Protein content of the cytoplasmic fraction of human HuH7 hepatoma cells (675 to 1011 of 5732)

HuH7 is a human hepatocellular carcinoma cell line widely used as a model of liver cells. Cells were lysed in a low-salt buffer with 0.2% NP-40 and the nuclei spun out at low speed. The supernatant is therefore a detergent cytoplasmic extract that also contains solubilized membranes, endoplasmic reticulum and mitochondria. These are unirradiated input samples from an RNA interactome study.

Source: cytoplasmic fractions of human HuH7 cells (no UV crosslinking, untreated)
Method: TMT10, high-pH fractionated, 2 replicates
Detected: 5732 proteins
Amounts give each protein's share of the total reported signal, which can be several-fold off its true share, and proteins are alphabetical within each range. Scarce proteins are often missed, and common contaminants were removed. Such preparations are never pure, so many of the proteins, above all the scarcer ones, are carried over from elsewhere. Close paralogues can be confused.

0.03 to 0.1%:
ACAA2
ACADVL [known location: mitochondrion]
ACO2
ADGRL2
ADSS2 [known location: cytoplasm and mitochondrion]
AIMP1 [known location: nucleus and cytoplasm]
AKAP13 [known location: cytoplasm and cytosol]
ALDH4A1 [known location: mitochondrion]
ALDOC
AMPD2
ANKHD1
AP1G1 [known location: Golgi and cytoplasmic vesicle]
AP2A1 [known location: cell membrane and membrane]
ARFGEF2 [known location: cytoplasm and membrane]
ASNS
ATP13A1 [known location: endoplasmic reticulum]
ATP6V1E1 [known location: apical cell membrane and cytoplasmic vesicle]
ATXN2
ATXN2L [known location: membrane and cytoplasm]
BOD1L1 [known location: chromosome]
C1QBP [known location: mitochondrion and nucleus]
CAPRIN1 [known location: cytoplasm and cytoplasmic ribonucleoprotein granule]
CCAR2 [known location: nucleus and cytoplasm]
CCDC124 [known location: cytoplasm and cytoskeleton]
CDK1
CEP170
CGN [known location: cell junction and tight junction]
CLGN [known location: endoplasmic reticulum]
CLIP2 [known location: cytoplasm and cytoskeleton]
CLPTM1 [known location: membrane]
CNDP2 [known location: cytoplasm]
CTDP1 [known location: nucleus and cytoplasm]
CTPS1 [known location: cytoplasm and cytosol]
CTSD [known location: lysosome and melanosome]
DAG1 [known location: secreted and extracellular space]
DBNL
DDX42 [known location: cytoplasm and nucleus]
DIS3 [known location: cytoplasm and nucleus]
DKC1 [known location: nucleus and nucleolus]
DNAJC2 [known location: nucleus and cytoplasm]
DNAJC3 [known location: endoplasmic reticulum]
DOCK4
EIF2A
EIF3D [known location: cytoplasm]
EIF4G3
ESF1 [known location: nucleus and nucleolus]
ESYT1 [known location: endoplasmic reticulum and cell membrane]
EXOSC10 [known location: cytoplasm and nucleus]
FABP5 [known location: cytoplasm and nucleus]
FADS2 [known location: endoplasmic reticulum]
FDPS [known location: cytoplasm]
FEN1 [known location: nucleus and nucleolus]
FH [known location: mitochondrion and cytoplasm]
GALNT7 [known location: Golgi]
GAPVD1 [known location: membrane and endosome]
GFM1 [known location: mitochondrion]
GLS [known location: mitochondrion and cytoplasm]
GPD2 [known location: mitochondrion]
GSS
HARS1 [known location: cytoplasm]
HERC2 [known location: cytoplasm and cytoskeleton]
HIBCH
HK2 [known location: mitochondrion and cytoplasm]
HNRNPUL2 [known location: nucleus]
HSD17B11
IGF2BP3 [known location: nucleus and cytoplasm]
IWS1 [known location: nucleus]
KLC1
KLC2 [known location: cytoplasm and cytoskeleton]
LARS2 [known location: mitochondrion]
MAN2A1 [known location: Golgi]
MARCKS
MAT2A
NACA [known location: cytoplasm and nucleus]
NDUFV1
NELFE [known location: nucleus and chromosome]
NMT1 [known location: cytoplasm and cytosol]
NONO [known location: nucleus and nucleolus]
NOP58 [known location: nucleus and nucleolus]
NQO1
NRDC
NSDHL [known location: endoplasmic reticulum and lipid droplet]
NSRP1 [known location: nucleus]
NUP107 [known location: nucleus and nuclear pore complex]
NUP210 [known location: nucleus and nuclear pore complex]
P4HA1 [known location: endoplasmic reticulum]
PAICS
PAK2 [known location: cytoplasm and nucleus]
PALLD [known location: cytoplasm and cytoskeleton]
PCYT2
PDS5A [known location: nucleus]
PFKM [known location: cytoplasm]
PLCG1 [known location: cell projection and lamellipodium]
PLEKHA5 [known location: cytoplasm]
PMPCA [known location: mitochondrion]
PNPT1 [known location: cytoplasm and mitochondrion]
PPA1 [known location: cytoplasm]
PRDX6 [known location: cytoplasm and lysosome]
PRKAR2A [known location: cytoplasm and cell membrane]
PSMA6
PSMC4 [known location: cytoplasm and nucleus]
PSMD13
PSMD14
PSMD5
PSME4 [known location: cytoplasm and cytosol]
PTPN1 [known location: endoplasmic reticulum]
PTPN23 [known location: nucleus and cytoplasm]
PUS7 [known location: nucleus]
RAD50 [known location: nucleus and chromosome]
RANBP1
RANBP3
RELA
RPL27 [known location: cytoplasm and cytosol]
RPL27A [known location: cytoplasm]
RPL30 [known location: cytoplasm]
RPL31 [known location: cytoplasm]
RPL32
RPL34 [known location: cytoplasm and cytosol]
RPS10 [known location: cytoplasm and nucleus]
RPS16 [known location: cytoplasm and nucleus]
SBDS
SEC23A
SEPT2
SLC12A2 [known location: basolateral cell membrane]
SMS
SNRNP70 [known location: nucleus and nucleoplasm]
SNX2 [known location: early endosome membrane and cell projection]
SRPRB [known location: endoplasmic reticulum]
STAT3 [known location: cytoplasm and nucleus]
STBD1 [known location: preautophagosomal structure membrane and endoplasmic reticulum]
STMN1 [known location: cytoplasm and cytoskeleton]
TAX1BP1 [known location: cytoplasm and mitochondrion]
TBC1D15 [known location: cytoplasm]
TBC1D5 [known location: endosome membrane and cytoplasmic vesicle]
TBK1 [known location: cytoplasm]
THUMPD3 [known location: cytoplasm]
TIMM44 [known location: mitochondrion]
TMED2
TMPO [known location: nucleus and chromosome]
TMX2 [known location: endoplasmic reticulum and mitochondrion]
TOP1 [known location: nucleus and nucleolus]
TOP2A [known location: cytoplasm and nucleus]
TPM4 [known location: cytoplasm and cytoskeleton]
U2SURP
UCHL1
UGP2
UNC45A [known location: cytoplasm and perinuclear region]
UQCRC2 [known location: mitochondrion]
USP15 [known location: cytoplasm and nucleus]
VAPA [known location: endoplasmic reticulum and cell membrane]
VDAC2 [known location: mitochondrion and membrane]
VPS35 [known location: cytoplasm and membrane]
VWA8 [known location: mitochondrion and peroxisome]
WARS
WDR48 [known location: nucleus and cytoplasm]
YBX1 [known location: cytoplasm and nucleus]
ZC3H4 [known location: chromosome]
ZDHHC5 [known location: cell membrane and synapse]
ZRANB2

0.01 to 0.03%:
ABCF3
ACAA1 [known location: peroxisome]
ACAT2 [known location: cytoplasm and cytosol]
ACOT7 [known location: cytoplasm and cytosol]
AGPS [known location: peroxisome]
AK3 [known location: mitochondrion]
AKR1C1
ALCAM [known location: cell membrane and cell projection]
ALDH3A2 [known location: microsome membrane and endoplasmic reticulum]
ANXA7
APLP2 [known location: cell membrane and nucleus]
ARHGEF1 [known location: cytoplasm and membrane]
ARHGEF2 [known location: cytoplasm and cytoskeleton]
ARID3A [known location: nucleus and cytoplasm]
ARPC1A [known location: cytoplasm and cytoskeleton]
ARPC1B [known location: cytoplasm and cytoskeleton]
ASPH [known location: endoplasmic reticulum and sarcoplasmic reticulum membrane]
ATP2B2 [known location: cell membrane and synapse]
BICD2 [known location: Golgi and cytoplasm]
BSG [known location: melanosome and cell membrane]
BTAF1
BUB3 [known location: nucleus and chromosome]
C11orf98
CAD
CAP2 [known location: cell membrane]
CBX3 [known location: nucleus]
CCDC6 [known location: cytoplasm and cytoskeleton]
CCDC88A [known location: cell membrane and cytoplasm]
CCPG1 [known location: cytoplasmic granule membrane]
CD2AP [known location: cytoplasm and cytoskeleton]
CD46 [known location: cytoplasmic vesicle and secretory vesicle]
CHD4
CHORDC1
CIT [known location: cytoplasm]
CKB [known location: cytoplasm and cytosol]
CLIC1 [known location: nucleus and cytoplasm]
CNN3
COX4I1 [known location: mitochondrion]
CUL3 [known location: nucleus and Golgi]
CYB5R3 [known location: endoplasmic reticulum and mitochondrion]
DBN1 [known location: cytoplasm and cell projection]
DCAF1 [known location: cytoplasm and nucleus]
DDX5
DHX16 [known location: nucleus and nucleoplasm]
DHX38 [known location: nucleus]
DNAJA2 [known location: membrane]
DNAJB1 [known location: cytoplasm and nucleus]
DPYSL2 [known location: cytoplasm and cytosol]
EDF1 [known location: cytoplasm and nucleus]
EHD1 [known location: recycling endosome membrane and early endosome membrane]
EIF4H [known location: cytoplasm and perinuclear region]
EIF5 [known location: cytoplasm]
EMC1 [known location: endoplasmic reticulum]
ENPP1 [known location: cell membrane and basolateral cell membrane]
EPHB4 [known location: cell membrane]
ERLIN1
FAM120A [known location: cytoplasm and cell membrane]
FDFT1 [known location: endoplasmic reticulum]
FERMT2
FKBP5 [known location: cytoplasm and nucleus]
FMR1 [known location: cytoplasm and cytoplasmic ribonucleoprotein granule]
FNDC3A [known location: Golgi]
FNDC3B [known location: membrane]
FRYL
FUBP1 [known location: nucleus]
FXR1 [known location: cytoplasm and cytoplasmic ribonucleoprotein granule]
GALNT2 [known location: Golgi and secreted]
GCLC
GNL1
GOLGA2 [known location: Golgi and endoplasmic reticulum]
GOLIM4 [known location: Golgi and endosome membrane]
GPATCH8
GPKOW [known location: nucleus]
GSPT1
GSTO1 [known location: cytoplasm and cytosol]
HACD2 [known location: endoplasmic reticulum]
HAT1 [known location: nucleus and mitochondrion]
HELLS
HNRNPA1 [known location: nucleus and cytoplasm]
HNRNPD [known location: nucleus and cytoplasm]
HNRNPF [known location: nucleus and nucleoplasm]
HNRNPL [known location: nucleus and nucleoplasm]
HSDL2 [known location: peroxisome and mitochondrion]
HSPA2 [known location: cytoplasm and cytoskeleton]
ICAM1 [known location: membrane]
IDH3A
ILF3 [known location: nucleus and nucleolus]
IMPA1 [known location: cytoplasm]
IPO4 [known location: cytoplasm and nucleus]
ITGA6 [known location: cell membrane]
ITPKA [known location: cytoplasm and cytoskeleton]
ITSN1 [known location: endomembrane system and synapse]
KIAA1033
KIF15 [known location: cytoplasm and cytoskeleton]
KRT19
LARP4 [known location: cytoplasm and stress granule]
LBR [known location: nucleus and endoplasmic reticulum]
LIG1 [known location: nucleus]
LIG3
LUC7L3
MAPRE1 [known location: cytoplasm and cytoskeleton]
MESD [known location: endoplasmic reticulum]
MFN2 [known location: mitochondrion]
MTOR [known location: lysosome and endoplasmic reticulum]
MYO9B
NAMPT [known location: nucleus and cytoplasm]
NAP1L4 [known location: nucleus and cytoplasm]
NBAS [known location: cytoplasm and endoplasmic reticulum]
NDUFS1 [known location: mitochondrion]
NDUFV3 [known location: mitochondrion]
NPTN [known location: cell membrane and postsynaptic density]
NT5DC1
NUP155 [known location: nucleus and nuclear pore complex]
NUP50 [known location: nucleus and nuclear pore complex]
OGDH
OSBPL8 [known location: endoplasmic reticulum and nucleus]
PBXIP1 [known location: cytoplasm and cytoskeleton]
PDZK1 [known location: membrane and cell membrane]
POLA1
PPID [known location: cytoplasm and nucleus]
PPIL4 [known location: nucleus]
PRDX2 [known location: cytoplasm]
PSMA5 [known location: cytoplasm and nucleus]
PSMD6
PSME2
PTGFRN [known location: endoplasmic reticulum and Golgi]
RAB10 [known location: cytoplasmic vesicle membrane and Golgi]
RAB3GAP1 [known location: cytoplasm and endoplasmic reticulum]
RBM12 [known location: nucleus]
RNH1 [known location: cytoplasm and nucleus]
RNMT [known location: nucleus]
RPL10A [known location: cytoplasm]
RPL35A
RPL9 [known location: cytoplasm]
SACM1L
SBNO1 [known location: nucleus]
SCAMP3 [known location: membrane]
SCARB2 [known location: lysosome]
SDF4 [known location: Golgi and cytoplasm]
SEC23B [known location: cytoplasmic vesicle and copii-coated vesicle membrane]
SH3GL1 [known location: cytoplasm and early endosome membrane]
SIRT1 [known location: nucleus and pml body]
SLC25A1 [known location: mitochondrion]
SLC25A13 [known location: mitochondrion]
SLC39A14 [known location: cell membrane and apical cell membrane]
SLC4A2 [known location: apical cell membrane and basolateral cell membrane]
SMARCAD1 [known location: nucleus and chromosome]
SMTN [known location: cytoplasm and cytoskeleton]
SNX5 [known location: endosome and early endosome]
STAU1 [known location: cytoplasm and rough endoplasmic reticulum]
SUCLA2 [known location: mitochondrion]
SUCLG2 [known location: mitochondrion]
SUGT1 [known location: cytoplasm and nucleus]
TCAF1 [known location: cell membrane]
TFG [known location: endoplasmic reticulum]
TGM2 [known location: cytoplasm and cytosol]
TKFC
TMF1
TPM2 [known location: cytoplasm and cytoskeleton]
TPT1
TRIP10 [known location: cytoplasm and cytoskeleton]
TSN
TSR1 [known location: nucleus and nucleolus]
TSSC4
TWF1 [known location: cytoplasm and cytoskeleton]
TXNDC5 [known location: endoplasmic reticulum]
U2AF2 [known location: nucleus]
UBA5 [known location: cytoplasm and nucleus]
UBE2H
UBE2L3 [known location: nucleus and cytoplasm]
UPF2 [known location: cytoplasm and perinuclear region]
VAC14 [known location: endosome membrane and microsome membrane]
VBP1 [known location: cytoplasm and nucleus]
VCAN [known location: secreted and extracellular space]
VDAC3 [known location: mitochondrion and membrane]
YWHAG [known location: cytoplasm and cytosol]
ZC3H18
ZC3H7A [known location: nucleus]